Stx7 (Syntaxin-7), Rattus norvegicus

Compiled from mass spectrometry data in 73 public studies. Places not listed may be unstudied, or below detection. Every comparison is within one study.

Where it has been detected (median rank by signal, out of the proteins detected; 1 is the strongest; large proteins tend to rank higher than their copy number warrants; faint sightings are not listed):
blood; no. 220 of 1400 (1 study)
cortical neurons; no. 420 of 3300 (2 studies, 320 to 510)
medial prefrontal cortex; no. 610 of 4500 (1 study)
cultured neuronal cells; no. 850 of 6300 (1 study)
INS-1E cells; no. 850 of 6300 (2 studies, 780 to 920)
spinal cord; no. 900 of 5500 (4 studies, 360 to 2500)
submandibular gland; no. 830 of 4700 (1 study)
nucleus accumbens; no. 1000 of 5900 (2 studies, 750 to 1200)
NR8383 cells; no. 790 of 3700 (2 studies, 580 to 1000)
cerebellum molecular layer; no. 970 of 5100 (1 study)
NR8383 macrophages; no. 520 of 1300 (1 study)
kidney tubules; no. 1200 of 5900 (1 study)
lung; no. 1200 of 5100 (3 studies, 830 to 1700)
trigeminal ganglion; no. 1200 of 4800 (1 study)
bone marrow mesenchymal stromal cells; no. 1500 of 7300 (1 study)
Sertoli cells; no. 1200 of 4400 (1 study)
cerebral cortex; no. 1100 of 3900 (1 study)
urine; no. 800 of 1900 (1 study)
hippocampus; no. 1200 of 4400 (9 studies, middle half 970 to 1700)
spleen; no. 990 of 2600 (1 study)
kidney; no. 1400 of 5100 (5 studies, 870 to 4100)
cerebellar white matter; no. 1400 of 4900 (1 study)
medial amygdala; no. 1400 of 4500 (1 study)
INS-1 832/13 cells; no. 1400 of 3200 (1 study)
glomerulus; no. 1900 of 6200 (1 study)
brain; no. 1400 of 3300 (8 studies, middle half 1300 to 1600)
INS-1 cells; no. 1700 of 5000 (1 study)
PC12 cells; no. 1500 of 3700 (2 studies)
testis; no. 1600 of 4200 (2 studies, 1300 to 1900)
lateral septum; no. 1500 of 3800 (1 study)
astrocytes; no. 1600 of 3700 (1 study)
cardiomyocytes; no. 1700 of 4000 (1 study)
left ventricle; no. 2000 of 5400 (1 study)
right atrium; no. 2100 of 5700 (1 study)
thymus; no. 1700 of 3800 (1 study)
frontal cortex; no. 2100 of 5800 (2 studies, 1700 to 2600)
right ventricle; no. 2100 of 5300 (1 study)
left atrium; no. 2200 of 5600 (1 study)
neocortex; no. 1700 of 3300 (1 study)
spermatocytes; no. 2100 of 4300 (1 study)
atrial cardiomyocytes; no. 2100 of 4400 (1 study)
heart; no. 2100 of 4300 (6 studies, 800 to 3300)
skeletal muscle; no. 2000 of 3400 (1 study)
neurointermediate lobe of pituitary; no. 3000 of 7400 (2 studies, 2500 to 3600)
heart left ventricle; no. 2100 of 3100 (2 studies, 1800 to 2400)
liver; no. 2300 of 3500 (3 studies, 1200 to 5000)
primitive heart tube; no. 3600 of 7100 (1 study)
spermatids; no. 2900 of 4200 (1 study)

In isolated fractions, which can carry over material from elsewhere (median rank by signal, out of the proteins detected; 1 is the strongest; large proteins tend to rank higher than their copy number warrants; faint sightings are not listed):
brain, synaptic vesicles; no. 200 of 2300 (2 studies, 160 to 250)
INS-1E cells, membranes; no. 580 of 9300 (1 study)
L6 myoblasts, membranes; no. 580 of 6200 (1 study)
cultured neurons, membranes; no. 470 of 2300 (1 study)
hippocampus, synaptoneurosomes; no. 710 of 3800 (1 study)
INS-1E cells, nucleus; no. 1100 of 9300 (1 study)
liver, microsomes; no. 1100 of 5400 (1 study)
frontal cortex, synaptosomes; no. 1200 of 6700 (1 study)

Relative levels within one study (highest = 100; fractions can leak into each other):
kidney 100, lung 61, testis 35, skeletal muscle 27
fractions of INS-1E cells: membranes 100, whole 70, nucleus 61, cytoplasm 11

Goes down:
angiotumoroid (tumor cells plus microvascular fragments) vs tumor cell spheroid [angiotumoroids of primary rat breast tumor cells co-cultured with adipose-derived microvascular fragments in low-attachment culture vs spheroids of primary rat breast tumor cells grown in low-attachment culture]: 2x (n=4)
3 days of differentiation vs undifferentiated myoblasts [membrane-enriched fraction of rat L6 myoblast cell line differentiated into myotubes]: 1.3x (n=3)
7-day myotubes vs undifferentiated myoblasts [membrane-enriched fraction of rat L6 myoblast cell line differentiated into myotubes]: 1.6x (n=3)

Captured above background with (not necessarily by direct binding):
UV crosslinking vs no UV, after pacSph labelling [streptavidin pull-downs of pacSph-labelled sphingolipid-protein complexes from Sgpl1-knockout rat Ins1E cells]: 6.9x (n=4, technical repeats)

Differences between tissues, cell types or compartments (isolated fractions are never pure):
synaptic vesicle fraction vs synaptosome fraction [Rattus norvegicus brain]: 5.1x higher (n=3)
cytoplasm vs total lysate [Rattus norvegicus INS-1E cells]: 8x lower (n=3)
kidney vs lung [Rattus norvegicus]: 2x higher (n=8, technical repeats)
tubules vs glomeruli, after ex vivo perifusion [Rattus norvegicus]: 2.4x higher (n=3)
lung vs kidney [Rattus norvegicus]: 1.8x lower (n=4)
leg muscle vs kidney [Rattus norvegicus]: 3.3x lower (n=4)
testis vs liver, both fresh frozen [Rattus norvegicus]: 2.2x higher (n=4)
testis vs kidney [Rattus norvegicus]: 2.8x lower (n=4)